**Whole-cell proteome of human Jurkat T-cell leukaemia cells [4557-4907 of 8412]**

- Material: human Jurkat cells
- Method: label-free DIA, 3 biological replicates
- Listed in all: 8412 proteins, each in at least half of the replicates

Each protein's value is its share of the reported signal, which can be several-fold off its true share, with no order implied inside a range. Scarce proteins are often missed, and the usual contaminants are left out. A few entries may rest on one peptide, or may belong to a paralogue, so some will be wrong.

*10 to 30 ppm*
Acetoacetyl-CoA synthetase (AACS); Alpha-aminoadipic semialdehyde synthase, mitochondrial (AASS); Tyrosine-protein kinase ABL2 (ABL2); Peroxisomal acyl-coenzyme A oxidase 3 (ACOX3); Actin-related protein 5 (ACTR5); Axin interactor, dorsalization-associated protein (AIDA); Aldehyde dehydrogenase 1A1 (ALDH1A1); Retinaldehyde dehydrogenase 3 (ALDH1A3); Aldehyde dehydrogenase family 3 member A2 (ALDH3A2); Dolichyl pyrophosphate Man9GlcNAc2 alpha-1,3-glucosyltransferase (ALG6); Anaphase-promoting complex subunit 10 (ANAPC10); Ankyrin repeat and MYND domain-containing protein 2 (ANKMY2); AP-3 complex subunit beta-2 (AP3B2); Gamma-secretase subunit APH-1A (APH1A); DNA dC->dU-editing enzyme APOBEC-3C (APOBEC3C); Arf-GAP with Rho-GAP domain, ANK repeat and PH domain-containing protein 1 (ARAP1); Arf-GAP with Rho-GAP domain, ANK repeat and PH domain-containing protein 2 (ARAP2); Rho guanine nucleotide exchange factor 11 (ARHGEF11).
LisH domain-containing protein ARMC9 (ARMC9); ASNSD1 upstream open reading frame protein (ASDURF); Cyclic AMP-dependent transcription factor ATF-1 (ATF1); Phospholipid-transporting ATPase IF (ATP11B); ATR-interacting protein (ATRIP); Cell death regulator Aven (AVEN); HMG box transcription factor BBX (BBX); Apoptosis regulator Bcl-2 (BCL2); B-cell CLL/lymphoma 7 protein family member C (BCL7C); Dual E2 ubiquitin-conjugating enzyme/E3 ubiquitin-protein ligase BIRC6 (BIRC6); Biogenesis of lysosome-related organelles complex 1 subunit 1 (BLOC1S1); BMP-2-inducible protein kinase (BMP2K); BLOC-1-related complex subunit 7 (BORCS7); Non-specific serine/threonine protein kinase (BRAF); Bromodomain-containing protein 3 (BRD3); Bromodomain-containing protein 8 (BRD8); UPF0235 protein C15orf40 (C15orf40); UPF0729 protein C18orf32 (C18orf32).
UPF0449 protein C19orf25 (C19orf25); Uncharacterized protein C1orf50 (C1orf50); C2 domain-containing protein 5 (C2CD5); UPF0461 protein C5orf24 (C5orf24); Calpain-3 (CAPN3); Protein CBFA2T3 (CBFA2T3); Carbonyl reductase [NADPH] 3 (CBR3); Coiled-coil and C2 domain-containing protein 1B (CC2D1B); Coiled-coil domain-containing protein 83 (CCDC83); Cyclin-T2 (CCNT2); Anaphase-promoting complex subunit CDC26 (CDC26); Cell division cycle-associated 7-like protein (CDCA7L); Cyclin-dependent kinase 4 (CDK4); CDKN2AIP N-terminal-like protein (CDKN2AIPNL); Chromodomain Y-like protein (CDYL); CCAAT/enhancer-binding protein gamma (CEBPG); Centromere protein C (CENPC); Centromere protein S (CENPS).
Centrosome-associated protein 350 (CEP350); Centrosomal protein of 41 kDa (CEP41); Centrin-3 (CETN3); Cytosolic iron-sulfur assembly component 3 (CIAO3); CBY1-interacting BAR domain-containing protein 1 (CIBAR1); Corepressor interacting with RBPJ 1 (CIR1); Cytoskeleton-associated protein 4 (CKAP4); H(+)/Cl(-) exchange transporter 7 (CLCN7); CAP-Gly domain-containing linker protein 1 (CLIP1); Claspin (CLSPN); Cytochrome c oxidase assembly factor 3 homolog, mitochondrial (COA3); Collagen alpha-6(IV) chain (COL4A6); Coordinator of PRMT5 and differentiation stimulator (COPRS); COP9 signalosome complex subunit 7a (COPS7A); Ubiquinone biosynthesis protein COQ9, mitochondrial (COQ9); Serine/threonine-protein phosphatase CPPED1 (CPPED1); Lambda-crystallin homolog (CRYL1); Cytochrome b5 reductase 4 (CYB5R4).
Dystroglycan 1 (DAG1); DDB1- and CUL4-associated factor 11 (DCAF11); DDB1- and CUL4-associated factor 15 (DCAF15); Phospholipase DDHD1 (DDHD1); DENN domain-containing protein 10 (DENND10); DENN domain-containing protein 1C (DENND1C); 2-oxoadipate dehydrogenase complex component E1 (DHTKD1); Dynein axonemal heavy chain 5 (DNAH5); Dedicator of cytokinesis protein 9 (DOCK9); Dolichyldiphosphatase 1 (DOLPP1); Desmoplakin (DSP); D-aminoacyl-tRNA deacylase 2 (DTD2); RNA/RNP complex-1-interacting phosphatase (DUSP11); E2F-associated phosphoprotein (EAPP); EEF1A lysine methyltransferase 1 (EEF1AKMT1); EEF1A lysine methyltransferase 4 (EEF1AKMT4); Elongator complex protein 4 (ELP4); Mitochondrial enolase superfamily member 1 (ENOSF1).
Mammalian ependymin-related protein 1 (EPDR1); Endoplasmic reticulum lectin 1 (ERLEC1); Splicing factor ESS-2 homolog (ESS2); Exocyst complex component 6 (EXOC6); Exophilin-5 (EXPH5); Oxaloacetate tautomerase FAHD1, mitochondrial (FAHD1); Serine protease FAM111A (FAM111A); Constitutive coactivator of PPAR-gamma-like protein 2 (FAM120C); Protein FAM32A (FAM32A); Protein FAM98C (FAM98C); Protein FAM9C (FAM9C/FAM9B); Tumor necrosis factor receptor superfamily member 6 (FAS); Fibrosin-1-like protein (FBRSL1); F-box only protein 3 (FBXO3); Fermitin family homolog 3 (FERMT3); Ketosamine-3-kinase (FN3KRP); tRNA (cytidine(32)/guanosine(34)-2'-O)-methyltransferase (FTSJ1); Gigaxonin (GAN).
Guided entry of tail-anchored proteins factor 1 (GET1); GDNF family receptor alpha-1 (GFRA1); Guanine nucleotide-binding protein G(I)/G(S)/G(O) subunit gamma-4 (GNG4); Glucosamine-6-phosphate deaminase 2 (GNPDA2); Golgi phosphoprotein 3 (GOLPH3); GON-4-like protein (GON4L); GPI-anchor transamidase component GPAA1 (GPAA1); G protein pathway suppressor 2 (GPS2); Phospholipid hydroperoxide glutathione peroxidase GPX4 (GPX4); Progranulin (GRN); GSK3B-interacting protein (GSKIP); Glutathione S-transferase Mu 2 (GSTM2); Glutathione S-transferase Mu 4 (GSTM4); HAUS augmin-like complex subunit 3 (HAUS3); HEAT repeat-containing protein 6 (HEATR6); E3 ubiquitin-protein ligase HECTD3 (HECTD3); Probable helicase with zinc finger domain (HELZ); HIG1 domain family member 2A, mitochondrial (HIGD2A).
Heterogeneous nuclear ribonucleoprotein A1-like 2 (HNRNPA1L2); Homer protein homolog 1 (HOMER1); Heparan-sulfate 6-O-sulfotransferase 2 (HS6ST2); 3-keto-steroid reductase/17-beta-hydroxysteroid dehydrogenase 7 (HSD17B7); (3R)-3-hydroxyacyl-CoA dehydrogenase (HSD17B8); Heat shock-related 70 kDa protein 2 (HSPA2); Serine protease HTRA2, mitochondrial (HTRA2); Inhibitor of nuclear factor kappa-B kinase subunit beta (IKBKB); Scaffold protein ILK (ILK); Integrator complex subunit 7 (INTS7); Integrator complex subunit 8 (INTS8); Inositol hexakisphosphate kinase 1 (IP6K1); Iron-sulfur cluster assembly enzyme ISCU (ISCU); Isochorismatase domain-containing protein 2 (ISOC2); KICSTOR complex protein ITFG2 (ITFG2); Integrin alpha-L (ITGAL); Centromere protein R (ITGB3BP); Integral membrane protein 2B (ITM2B).
Inositol 1,4,5-trisphosphate-gated calcium channel ITPR1 (ITPR1); KAT8 regulatory NSL complex subunit 1 (KANSL1); Histone acetyltransferase KAT6A (KAT6A); Kinase D-interacting substrate of 220 kDa (KIDINS220); Kinesin-like protein KIF20B (KIF20B); Histone-lysine N-methyltransferase 2A (KMT2A); Leukocyte-associated immunoglobulin-like receptor 1 (LAIR1); Lysosome-associated membrane glycoprotein 3 (LAMP3); tRNA wybutosine-synthesizing protein 4 (LCMT2); Legumain (LGMN); Lethal(2) giant larvae protein homolog 1 (LLGL1); Lysophospholipid acyltransferase 5 (LPCAT3); Leucine-rich repeat-containing protein 1 (LRRC1); E3 ubiquitin-protein transferase MAEA (MAEA); Repressor of RNA polymerase III transcription MAF1 homolog (MAF1); Mannosyl-oligosaccharide 1,2-alpha-mannosidase IB (MAN1A2); Mitogen-activated protein kinase kinase kinase 2 (MAP3K2); Mitogen-activated protein kinase 9 (MAPK9).
Methyl-CpG-binding domain protein 4 (MBD4); Acyl-coenzyme A thioesterase MBLAC2 (MBLAC2); Membrane-bound acylglycerophosphatidylinositol O-acyltransferase MBOAT7 (MBOAT7); Germinal-center associated nuclear protein (MCM3AP); Calcium uniporter protein, mitochondrial (MCU); Mediator of RNA polymerase II transcription subunit 10 (MED10); Mediator of RNA polymerase II transcription subunit 22 (MED22); Mediator of RNA polymerase II transcription subunit 24 (MED24); N(6)-adenosine-methyltransferase non-catalytic subunit METTL14 (METTL14); tRNA N(3)-cytidine methyltransferase METTL2B (METTL2B); Mitofusin-2 (MFN2); Lysosomal dipeptide transporter MFSD1 (MFSD1); Uroporphyrinogen-III synthase (Mgu); MICOS complex subunit MIC13 (MICOS13); MIT domain-containing protein 1 (MITD1); Molybdenum cofactor biosynthesis protein 1 (MOCS1); Motile sperm domain-containing protein 2 (MOSPD2); Small ribosomal subunit protein uS3m (MRPS24).
Methionine-R-sulfoxide reductase B2, mitochondrial (MSRB2); Metastasis-associated protein MTA3 (MTA3); Transcription termination factor 3, mitochondrial (MTERF3); Methionyl-tRNA formyltransferase, mitochondrial (MTFMT); Phosphatidylinositol-3-phosphate phosphatase MTMR1 (MTMR1); Multivesicular body subunit 12A (MVB12A); Unconventional myosin-VI (MYO6); Glutamine-dependent NAD(+) synthetase (NADSYN1); Probable N-acetyltransferase 14 (NAT14); Negative regulator of P-body association (NBDY); Cytoplasmic protein NCK2 (NCK2); Nuclear receptor coactivator 3 (NCOA3); Kinetochore protein NDC80 homolog (NDC80); Protein NDRG2 (NDRG2); Ribosome quality control complex subunit NEMF (NEMF); Nuclear factor NF-kappa-B p100 subunit (NFKB2); Na(+)/H(+) exchange regulatory cofactor NHE-RF2 (NHERF2); N-myc-interactor (NMI).
Nitric oxide-associated protein 1 (NOA1); Nuclear receptor subfamily 2 group C member 2 (NR2C2); Protein FAN (NSMAF); Nucleotide triphosphate diphosphatase NUDT15 (NUDT15); ORM1-like protein 1 (ORMDL1); Protein OS-9 (OS9); Oxysterol-binding protein-related protein 3 (OSBPL3); Phosphofurin acidic cluster sorting protein 1 (PACS1); Protein mono-ADP-ribosyltransferase PARP14 (PARP14); Beta-parvin (PARVB); InaD-like protein (PATJ); Pterin-4-alpha-carbinolamine dehydratase 2 (PCBD2); Peroxisomal ATPase PEX1 (PEX1); Peroxisomal biogenesis factor 3 (PEX3); PHD finger protein 23 (PHF23); Protein PIGBOS1 (PIGBOS1); GPI ethanolamine phosphate transferase 3, catalytic subunit (PIGO); Membrane-associated tyrosine- and threonine-specific cdc2-inhibitory kinase (PKMYT1).
DNA-directed RNA polymerase III subunit RPC1 (POLR3A); DNA-directed RNA polymerase III subunit RPC2 (POLR3B); POU domain, class 2, transcription factor 1 (POU2F1); Serine/threonine-protein phosphatase 2A 55 kDa regulatory subunit B delta isoform (PPP2R2D); Serine/threonine-protein phosphatase 2A 56 kDa regulatory subunit alpha isoform (PPP2R5A); Protein kinase C delta type (PRKCD); cGMP-dependent protein kinase 1 (PRKG1); Proline-serine-threonine phosphatase-interacting protein 2 (PSTPIP2); Inactive tyrosine-protein kinase 7 (PTK7); Tyrosine-protein phosphatase non-receptor type 12 (PTPN12); R3H domain-containing protein 1 (R3HDM1); Ras-related protein Rab-39B (RAB39B); Ras-related protein Rab-9A (RAB9A); Rab GTPase-binding effector protein 2 (RABEP2); Probable arginine--tRNA ligase, mitochondrial (RARS2); Ras GTPase-activating protein 2 (RASA2); Ras association domain-containing protein 2 (RASSF2); Ras association domain-containing protein 5 (RASSF5).
RNA-binding protein 38 (RBM38); RNA-binding motif protein, X-linked 2 (RBMX2); Reticulophagy regulator 3 (RETREG3); MHC class II regulatory factor RFX1 (RFX1); Regulator of G-protein signaling 14 (RGS14); Antiviral innate immune response receptor RIG-I (RIGI); E3 ubiquitin-protein ligase RNF4 (RNF4); E3 ubiquitin-protein ligase RNF6 (RNF6); RNA polymerase I-specific transcription initiation factor RRN3 (RRN3); Radical S-adenosyl methionine domain-containing protein 1, mitochondrial (RSAD1); Lysine-specific demethylase 9 (RSBN1); Serine/Arginine-related protein 53 (RSRC1); RING1 and YY1-binding protein (RYBP); Ethanolaminephosphotransferase 1 (SELENOI); Selenoprotein K (SELENOK); Leukocyte elastase inhibitor (SERPINB1); Serpin H1 (SERPINH1); Histone-lysine N-methyltransferase SETD1A (SETD1A).
SAGA-associated factor 29 (SGF29); SH3 and PX domain-containing protein 2A (SH3PXD2A); SH3 and PX domain-containing protein 2B (SH3PXD2B); SH3 domain and tetratricopeptide repeat-containing protein 1 (SH3TC1); NAD-dependent protein deacylase sirtuin-6 (SIRT6); Spindle and kinetochore-associated protein 3 (SKA3); Superkiller complex protein 3 (SKIC3); Sodium-dependent phosphate transporter 1 (SLC20A1); Solute carrier family 35 member B1 (SLC35B1); Zinc transporter ZIP6 (SLC39A6); Mothers against decapentaplegic homolog 4 (SMAD4); Beta-2-syntrophin (SNTB2); Sorting nexin-18 (SNX18); Sorting nexin-9 (SNX9); Transcription factor SOX-4 (SOX4); Transcription factor Sp3 (SP3); Cytospin-B (SPECC1); Signal peptide peptidase-like 2A (SPPL2A).
Microtubule nucleation factor SSNA1 (SSNA1); STARD3 N-terminal-like protein (STARD3NL); Signal transducer and activator of transcription 6 (STAT6); Serine/threonine-protein kinase 38 (STK38); Syntaxin-6 (STX6); Supervillin (SVIL); Tyrosine-protein kinase SYK (SYK); Synaptojanin-2-binding protein (SYNJ2BP); Phosphatidate cytidylyltransferase, mitochondrial (TAMM41); Serine/threonine-protein kinase TAO1 (TAOK1); Transmembrane anterior posterior transformation protein 1 homolog (TAPT1); RISC-loading complex subunit TARBP2 (TARBP2); TBC1 domain family member 1 (TBC1D1); Carabin (TBC1D10C); Tyrosyl-DNA phosphodiesterase 2 (TDP2); Trimethylguanosine synthase (TGS1); Threonine synthase-like 1 (THNSL1); Mitochondrial import inner membrane translocase subunit Tim10 B (TIMM10B).
Mitochondrial import inner membrane translocase subunit Tim21 (TIMM21); Transmembrane emp24 domain-containing protein 3 (TMED3); Transmembrane protein 127 (TMEM127); Transmembrane protein 131 (TMEM131); DNA topoisomerase 2-binding protein 1 (TOPBP1); Torsin-1B (TOR1B); Tumor necrosis factor receptor type 1-associated DEATH domain protein (TRADD); Trafficking protein particle complex subunit 11 (TRAPPC11); Trafficking protein particle complex subunit 13 (TRAPPC13); Trafficking protein particle complex subunit 2-like protein (TRAPPC2L); Trafficking protein particle complex subunit 6A (TRAPPC6A); Trafficking protein particle complex subunit 8 (TRAPPC8); tRNA dimethylallyltransferase (TRIT1); tRNA 2'-phosphotransferase 1 (TRPT1); tRNA-splicing endonuclease subunit Sen15 (TSEN15); tRNA-splicing endonuclease subunit Sen54 (TSEN54); Tetraspanin-14 (TSPAN14); Translocator protein (TSPO).
Testis-specific Y-encoded-like protein 2 (TSPYL2); 18S rRNA aminocarboxypropyltransferase (TSR3); Thiosulfate:glutathione sulfurtransferase (TSTD1); Transcription termination factor 1 (TTF1); TELO2-interacting protein 2 (TTI2); Tubulin alpha-4A chain (TUBA4A); Tumor suppressor candidate 2 (TUSC2); Non-receptor tyrosine-protein kinase TYK2 (TYK2); Splicing factor U2AF 26 kDa subunit (U2AF1L4); Uveal autoantigen with coiled-coil domains and ankyrin repeats (UACA); Ubiquitin-associated and SH3 domain-containing protein B (UBASH3B); Ubiquitin-conjugating enzyme E2 J1 (UBE2J1); BRCA1-A complex subunit RAP80 (UIMC1); Ubiquinol-cytochrome c reductase complex assembly factor 2 (UQCC2); Ubiquitin carboxyl-terminal hydrolase 54 (USP54); rRNA-processing protein UTP23 homolog (UTP23); Valine--tRNA ligase, mitochondrial (VARS2); Vinculin (VCL).
Vascular endothelial zinc finger 1 (VEZF1); Vacuolar protein sorting-associated protein 37A (VPS37A); Vacuolar protein sorting-associated protein 53 homolog (VPS53); Actin-binding protein WASF1 (WASF1); WD repeat-containing protein 41 (WDR41); WD repeat-containing protein 48 (WDR48); tRNA (34-2'-O)-methyltransferase regulator WDR6 (WDR6); WD repeat-containing protein 62 (WDR62); WD repeat-containing protein 76 (WDR76); DNA repair protein complementing XP-C cells (XPC); 5'-3' exoribonuclease 1 (XRN1); Probable splicing factor YJU2B (YJU2B); Ubiquitin thioesterase OTU1 (YOD1); Zinc finger and BTB domain-containing protein 11 (ZBTB11); Zinc finger and BTB domain-containing protein 21 (ZBTB21); Zinc finger CCCH domain-containing protein 8 (ZC3H8); AN1-type zinc finger protein 1 (ZFAND1); E3 ubiquitin-protein ligase ZFP91 (ZFP91).
Zinc finger FYVE domain-containing protein 21 (ZFYVE21); Zinc finger MIZ domain-containing protein 1 (ZMIZ1); Zinc finger MYM-type protein 3 (ZMYM3); Zinc finger protein 22 (ZNF22); Zinc finger protein 24 (ZNF24); E3 SUMO-protein ligase ZNF451 (ZNF451); Zinc finger protein 579 (ZNF579); Box C/D snoRNA protein 1 (ZNHIT6); E3 ubiquitin-protein ligase ZNRF2 (ZNRF2).